Cecal proteome of germ-free versus conventionally colonized female C57BL/6J mice

Whole cecum was compared between two groups of adult female C57BL/6J mice. One group was raised germ-free in isolators and has no gut microbes. The other was housed conventionally under specific-pathogen-free conditions. Gut bacteria are known to drive host antimicrobial, interferon and epithelial glycosylation programmes in the intestine, and the study relates such changes to altered m6A methylation of host mRNAs.

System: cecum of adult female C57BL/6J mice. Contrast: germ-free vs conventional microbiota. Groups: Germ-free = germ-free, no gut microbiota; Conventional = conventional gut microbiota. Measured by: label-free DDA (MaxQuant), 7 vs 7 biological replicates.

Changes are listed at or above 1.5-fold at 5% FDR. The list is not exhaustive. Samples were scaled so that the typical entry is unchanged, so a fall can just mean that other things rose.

Of 4363 proteins compared, 104 were higher and 86 lower in “Germ-free” than in “Conventional”.

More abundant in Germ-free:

| Gene | Protein name | Fold change | Replicates agreeing |
| --- | --- | --- | --- |
| Chia | Acidic mammalian chitinase | 23-fold | 7/7 |
| Ace | Angiotensin-converting enzyme | 19-fold | 7/7 |
| Iap | Intestinal-type alkaline phosphatase | 15-fold | 7/7 |
| Cela3b | Chymotrypsin-like elastase family member 3B | 8-fold | 7/7 |
| Hpgd | 15-hydroxyprostaglandin dehydrogenase [NAD(+)] | 6.5-fold | 7/7 |
| Aftph | Aftiphilin | 6.2-fold | 6/7 |
| Ces1e | Carboxylesterase 1E | 6-fold | 7/7 |
| Ak4 | Adenylate kinase 4, mitochondrial | 5.7-fold | 7/7 |
| Cobl | Protein cordon-bleu | 5.5-fold | 7/7 |
| Gk | Glycerol kinase | 5.4-fold | 7/7 |
| Mep1b | Meprin A subunit beta | 5.2-fold | 7/7 |
| Papln | Papilin | 5.2-fold | 7/7 |
| Dpep1 | Dipeptidase 1 | 5-fold | 7/7 |
| Amacr | Alpha-methylacyl-CoA racemase | 4.9-fold | 7/7 |
| Naaladl1 | Aminopeptidase NAALADL1 | 4.6-fold | 7/7 |
| Enpep | Glutamyl aminopeptidase | 4.5-fold | 7/7 |
| Crot | Peroxisomal carnitine O-octanoyltransferase | 4.1-fold | 6/7 |
| Mgat1 | Alpha-1,3-mannosyl-glycoprotein 2-beta-N-acetylglucosaminyltransferase | 4.1-fold | 3/3 |
| Neu1 | Sialidase-1 | 4.1-fold | 7/7 |
| Khk | Ketohexokinase | 4.1-fold | 7/7 |
| Trpm4 | Transient receptor potential cation channel subfamily M member 4 | 4-fold | 7/7 |
| Hkdc1 | Hexokinase HKDC1 | 3.9-fold | 7/7 |
| Cyp3a13 | Cytochrome P450 3A13 | 3.6-fold | 7/7 |
| Cyp4b1 | Cytochrome P450 4B1 | 3.5-fold | 7/7 |
| Plscr1 | Phospholipid scramblase 1 | 3.3-fold | 6/7 |
| Sigirr | Single Ig IL-1-related receptor | 3.3-fold | 7/7 |
| Itih5 | Inter-alpha-trypsin inhibitor heavy chain H5 | 3.3-fold | 7/7 |
| Q91WE4 | UPF0729 protein C18orf32 homolog | 3.3-fold | 5/5 |
| Chkb | Choline/ethanolamine kinase | 3.2-fold | 6/7 |
| Sdcbp | Syntenin-1 | 3.2-fold | 7/7 |
| Echdc1 | Ethylmalonyl-CoA decarboxylase | 3.2-fold | 7/7 |
| Aoc1 | Diamine oxidase [copper-containing] | 3.1-fold | 7/7 |
| Acy3 | N-acyl-aromatic-L-amino acid amidohydrolase (carboxylate-forming) | 3.1-fold | 7/7 |
| Pbxip1 | Pre-B-cell leukemia transcription factor-interacting protein 1 | 2.9-fold | 7/7 |
| Endog | Endonuclease G, mitochondrial | 2.9-fold | 6/7 |
| Ptgfrn | Prostaglandin F2 receptor negative regulator | 2.9-fold | 7/7 |
| Mep1a | Meprin A subunit alpha | 2.8-fold | 7/7 |
| Aldh1a2 | Retinal dehydrogenase 2 | 2.8-fold | 7/7 |
| Lgals2 | Galectin-2 | 2.7-fold | 7/7 |
| Plbd2 | Putative phospholipase B-like 2 | 2.7-fold | 7/7 |
| Col6a5 | Collagen alpha-5(VI) chain | 2.7-fold | 7/7 |
| Gucy2c | Guanylyl cyclase C | 2.7-fold | 7/7 |
| Aldh1a1 | Aldehyde dehydrogenase 1A1 | 2.7-fold | 7/7 |
| Aldh1a7 | Aldehyde dehydrogenase, cytosolic 1 | 2.6-fold | 7/7 |
| Tbc1d13 | TBC1 domain family member 13 | 2.6-fold | 7/7 |
| Acad11 | Acyl-CoA dehydrogenase family member 11 | 2.6-fold | 7/7 |
| Pkp3 | Plakophilin-3 | 2.5-fold | 7/7 |
| Ugt1a1 | UDP-glucuronosyltransferase 1A1 | 2.5-fold | 7/7 |
| Commd2 | COMM domain-containing protein 2 | 2.5-fold | 7/7 |
| Gyg1 | Glycogenin-1 | 2.5-fold | 7/7 |
| Mt2 | Metallothionein-2 | 2.5-fold | 7/7 |
| Cdhr5 | Cadherin-related family member 5 | 2.5-fold | 7/7 |
| Dpp4 | Dipeptidyl peptidase 4 | 2.4-fold | 7/7 |
| Lactb | Serine beta-lactamase-like protein LACTB, mitochondrial | 2.4-fold | 6/7 |
| Acsf3 | Malonate--CoA ligase ACSF3, mitochondrial | 2.4-fold | 7/7 |
| Anpep | Aminopeptidase N | 2.4-fold | 7/7 |
| Ifi30 | Gamma-interferon-inducible lysosomal thiol reductase | 2.4-fold | 7/7 |
| Hexb | Beta-hexosaminidase subunit beta | 2.4-fold | 7/7 |
| Mtrex | Exosome RNA helicase MTR4 | 2.4-fold | 7/7 |
| Gba1 | Lysosomal acid glucosylceramidase | 2.3-fold | 7/7 |
| Hsd17b13 | 17-beta-hydroxysteroid dehydrogenase 13 | 2.3-fold | 6/6 |
| Arhgap5 | Rho GTPase-activating protein 5 | 2.3-fold | 7/7 |
| Nudt19 | Acyl-coenzyme A diphosphatase NUDT19 | 2.3-fold | 7/7 |
| Ap1g2 | AP-1 complex subunit gamma-like 2 | 2.3-fold | 7/7 |
| Gclc | Glutamate--cysteine ligase catalytic subunit | 2.3-fold | 7/7 |
| Clca4a | Calcium-activated chloride channel regulator 4A | 2.2-fold | 7/7 |
| Otc | Ornithine transcarbamylase, mitochondrial | 2.1-fold | 7/7 |
| Cpq | Carboxypeptidase Q | 2.1-fold | 7/7 |
| Crat | Carnitine O-acetyltransferase | 2.1-fold | 7/7 |
| Plbd1 | Phospholipase B-like 1 | 2.1-fold | 6/7 |
| Scin | Scinderin | 2.1-fold | 7/7 |
| Man2b1 | Lysosomal alpha-mannosidase | 2.1-fold | 7/7 |
| Fmo5 | Flavin-containing monooxygenase 5 | 1.9-fold | 6/7 |
| Oplah | 5-oxoprolinase | 1.9-fold | 7/7 |
| Fahd1 | Oxaloacetate tautomerase FAHD1, mitochondrial | 1.9-fold | 7/7 |
| Dhrs11 | Dehydrogenase/reductase SDR family member 11 | 1.9-fold | 7/7 |
| Actg2 | Actin, gamma-enteric smooth muscle | 1.9-fold | 7/7 |
| Ddc | Aromatic-L-amino-acid decarboxylase | 1.9-fold | 7/7 |
| Cndp2 | Cytosolic non-specific dipeptidase | 1.8-fold | 7/7 |
| Tpk1 | Thiamine pyrophosphokinase 1 | 1.8-fold | 7/7 |
| Pklr | Pyruvate kinase PKLR | 1.8-fold | 7/7 |
| Naprt | Nicotinate phosphoribosyltransferase | 1.8-fold | 7/7 |
| Ephx2 | Bifunctional epoxide hydrolase 2 | 1.8-fold | 7/7 |
| Myo7b | Unconventional myosin-VIIb | 1.8-fold | 7/7 |
| Fabp2 | Fatty acid-binding protein, intestinal | 1.8-fold | 7/7 |
| Myo1a | Unconventional myosin-Ia | 1.8-fold | 7/7 |
| Glod5 | Glyoxalase domain-containing protein 5 | 1.8-fold | 7/7 |
| Slc25a24 | Mitochondrial adenyl nucleotide antiporter SLC25A24 | 1.8-fold | 7/7 |
| Ctss | Cathepsin S | 1.8-fold | 7/7 |
| Gda | Guanine deaminase | 1.8-fold | 7/7 |
| Heph | Hephaestin | 1.7-fold | 7/7 |
| Cnn2 | Calponin-2 | 1.6-fold | 7/7 |
| Cyb5b | Cytochrome b5 type B | 1.6-fold | 7/7 |
| Acp6 | Lysophosphatidic acid phosphatase type 6 | 1.6-fold | 7/7 |
| Mccc1 | Methylcrotonoyl-CoA carboxylase subunit alpha, mitochondrial | 1.6-fold | 7/7 |
| Pc | Pyruvate carboxylase, mitochondrial | 1.6-fold | 7/7 |
| Glb1 | Beta-galactosidase | 1.5-fold | 7/7 |
| Gsto1 | Glutathione S-transferase omega-1 | 1.5-fold | 7/7 |
| Serpinb1a | Leukocyte elastase inhibitor A | 1.5-fold | 7/7 |
| Ckmt1 | Creatine kinase U-type, mitochondrial | 1.5-fold | 7/7 |
| Mpst | 3-mercaptopyruvate sulfurtransferase | 1.5-fold | 7/7 |
| Ces2e | Pyrethroid hydrolase Ces2e | 1.5-fold | 7/7 |

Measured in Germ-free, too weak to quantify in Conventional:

| Gene | Protein name | Replicates detected |
| --- | --- | --- |
| Fhit | Bis(5'-adenosyl)-triphosphatase | 7/7 |
| Xpnpep2 | Xaa-Pro aminopeptidase 2 | 6/7 |

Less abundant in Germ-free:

| Gene name | Name | Fold change | Replicates agreeing |
| --- | --- | --- | --- |
| Amy2a5 | Pancreatic alpha-amylase 2a5 | 20-fold | 7/7 |
| Cd34 | Hematopoietic progenitor cell antigen CD34 | 12-fold | 3/3 |
| Serpind1 | Heparin cofactor 2 | 7.5-fold | 2/2 |
| Mug1 | Murinoglobulin-1 | 5.2-fold | 7/7 |
| S100a9 | Protein S100-A9 | 4.9-fold | 5/6 |
| Ang4 | Angiogenin-4 | 4.8-fold | 7/7 |
| Selenom | Selenoprotein M | 4.8-fold | 7/7 |
| S100a8 | Protein S100-A8 | 4.7-fold | 5/6 |
| Orm1 | Alpha-1-acid glycoprotein 1 | 4.5-fold | 4/4 |
| Nherf2 | Na(+)/H(+) exchange regulatory cofactor NHE-RF2 | 4.4-fold | 7/7 |
| Ces2a | Pyrethroid hydrolase Ces2a | 4.4-fold | 6/7 |
| Pnliprp2 | Pancreatic lipase-related protein 2 | 4.3-fold | 3/3 |
| Retnlb | Resistin-like beta | 4.3-fold | 6/6 |
| Fut2 | Galactoside alpha-(1,2)-fucosyltransferase 2 | 4.3-fold | 5/5 |
| Clps | Colipase | 4-fold | 6/6 |
| Mapk13 | Mitogen-activated protein kinase 13 | 3.9-fold | 6/6 |
| Serpina3k | Serine protease inhibitor A3K | 3.9-fold | 7/7 |
| Pglyrp1 | Peptidoglycan recognition protein 1 | 3.8-fold | 7/7 |
| Itih4 | Inter alpha-trypsin inhibitor, heavy chain 4 | 3.8-fold | 6/6 |
| Zc3h15 | Zinc finger CCCH domain-containing protein 15 | 3.5-fold | 7/7 |
| Galnt12 | Polypeptide N-acetylgalactosaminyltransferase 12 | 3.5-fold | 7/7 |
| Oas1a | 2'-5'-oligoadenylate synthase 1A | 3.5-fold | 7/7 |
| Psmb8 | Proteasome subunit beta type-8 | 3.4-fold | 7/7 |
| Ifit1 | Antiviral innate immune response effector IFIT1 | 3.4-fold | 7/7 |
| Cyp2c37 | Cytochrome P450 2C37 | 3.3-fold | 7/7 |
| Plin1 | Perilipin-1 | 3.2-fold | 7/7 |
| Gsdmc2 | Gasdermin-C2 | 3.2-fold | 7/7 |
| Ighg2b | Immunoglobulin heavy constant gamma 2B | 3.1-fold | 5/5 |
| Snca | Alpha-synuclein | 3.1-fold | 4/4 |
| Cyp2c55 | Cytochrome P450 2C55 | 3.1-fold | 7/7 |
| Cfh | Complement factor H | 3-fold | 7/7 |
| Plg | Plasminogen | 2.9-fold | 7/7 |
| Ccl6 | C-C motif chemokine 6 | 2.8-fold | 7/7 |
| C1galt1 | Glycoprotein-N-acetylgalactosamine 3-beta-galactosyltransferase 1 | 2.7-fold | 7/7 |
| Pnpo | Pyridoxine-5'-phosphate oxidase | 2.6-fold | 7/7 |
| Agr2 | Anterior gradient protein 2 homolog | 2.6-fold | 7/7 |
| Cbr3 | Carbonyl reductase [NADPH] 3 | 2.5-fold | 7/7 |
| Slc4a7 | Sodium bicarbonate cotransporter 3 | 2.5-fold | 7/7 |
| Serpina1d | Alpha-1-antitrypsin 1-4 | 2.5-fold | 7/7 |
| Serpina1a | Alpha-1-antitrypsin 1-1 | 2.5-fold | 7/7 |
| C3 | Complement C3 | 2.4-fold | 7/7 |
| Phgdh | D-3-phosphoglycerate dehydrogenase | 2.4-fold | 7/7 |
| Apoh | Beta-2-glycoprotein 1 | 2.4-fold | 7/7 |
| Igf2bp2 | Insulin-like growth factor 2 mRNA-binding protein 2 | 2.3-fold | 7/7 |
| Jpt1 | Jupiter microtubule associated homolog 1 | 2.3-fold | 7/7 |
| Hibadh | 3-hydroxyisobutyrate dehydrogenase, mitochondrial | 2.3-fold | 7/7 |
| Fgb | Fibrinogen beta chain | 2.3-fold | 7/7 |
| Golm1 | Golgi membrane protein 1 | 2.2-fold | 7/7 |
| Manf | Mesencephalic astrocyte-derived neurotrophic factor | 2.2-fold | 7/7 |
| Serpina1b | Alpha-1-antitrypsin 1-2 | 2.1-fold | 7/7 |
| Krt7 | Keratin, type II cytoskeletal 7 | 2-fold | 7/7 |
| Gne | Bifunctional UDP-N-acetylglucosamine 2-epimerase/N-acetylmannosamine kinase | 2-fold | 7/7 |
| Gc | Vitamin D-binding protein | 2-fold | 7/7 |
| Hpx | Hemopexin | 1.9-fold | 7/7 |
| Txndc5 | Thioredoxin domain-containing protein 5 | 1.9-fold | 7/7 |
| Muc2 | Mucin-2 | 1.9-fold | 7/7 |
| Gpt | Alanine aminotransferase 1 | 1.9-fold | 6/7 |
| Capg | Macrophage-capping protein | 1.9-fold | 7/7 |
| Ceacam1 | Cell adhesion molecule CEACAM1 | 1.9-fold | 7/7 |
| Cdkn1b | Cyclin-dependent kinase inhibitor 1B | 1.9-fold | 6/6 |
| Agrn | Agrin | 1.9-fold | 7/7 |
| Pzp | Pregnancy zone protein | 1.8-fold | 7/7 |
| Fga | Fibrinogen alpha chain | 1.8-fold | 7/7 |
| Q91V76 | Ester hydrolase C11orf54 homolog | 1.8-fold | 7/7 |
| Pdia5 | Protein disulfide-isomerase A5 | 1.8-fold | 7/7 |
| Pdia6 | Protein disulfide-isomerase A6 | 1.8-fold | 7/7 |
| Niban2 | Protein Niban 2 | 1.7-fold | 7/7 |
| Clca1 | Calcium-activated chloride channel regulator 1 | 1.7-fold | 7/7 |
| Mat2b | Methionine adenosyltransferase 2 subunit beta | 1.7-fold | 7/7 |
| Nid2 | Nidogen-2 | 1.7-fold | 7/7 |
| Cp | Ceruloplasmin | 1.6-fold | 7/7 |
| Kng1 | Kininogen-1 | 1.6-fold | 7/7 |
| Erp44 | Endoplasmic reticulum resident protein 44 | 1.6-fold | 7/7 |
| Fgg | Fibrinogen gamma chain | 1.6-fold | 7/7 |
| H2-D1/H2-L | H-2 class I histocompatibility antigen, D-B alpha chain | 1.6-fold | 7/7 |
| Krt18 | Keratin, type I cytoskeletal 18 | 1.6-fold | 7/7 |
| Serpinc1 | Antithrombin-III | 1.6-fold | 7/7 |
| Ppp1r1b | Protein phosphatase 1 regulatory subunit 1B | 1.6-fold | 7/7 |
| Alb | Albumin | 1.6-fold | 7/7 |
| Mat2a | S-adenosylmethionine synthase isoform type-2 | 1.6-fold | 7/7 |
| B4galnt2 | Beta-1,4 N-acetylgalactosaminyltransferase 2 | 1.5-fold | 7/7 |
| Prdx6 | Peroxiredoxin-6 | 1.5-fold | 7/7 |
| Gstm3 | Glutathione S-transferase Mu 3 | 1.5-fold | 7/7 |

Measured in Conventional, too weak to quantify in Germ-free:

| Gene | Description | Replicates detected |
| --- | --- | --- |
| Prkdc | DNA-dependent protein kinase catalytic subunit | 6/7 |
| Pla2g1b | Phospholipase A2 | 6/7 |
| Mcfd2 | Multiple coagulation factor deficiency protein 2 homolog | 6/7 |

Several proteins induced by gut bacteria are lower in germ-free cecum: the antimicrobial proteins Ang4, Retnlb and Pglyrp1, the calprotectin subunits S100a8 and S100a9, the interferon-induced Oas1a, Ifit1 and Psmb8, and the fucosyltransferase Fut2. Brush-border hydrolases such as intestinal alkaline phosphatase, Ace, Mep1b, Dpep1 and Enpep are higher. Pancreatic digestive enzymes and some serum proteins also differ, probably reflecting luminal contents and blood in the tissue rather than cecal cells; germ-free mice also have a markedly enlarged cecum and came from isolator colonies.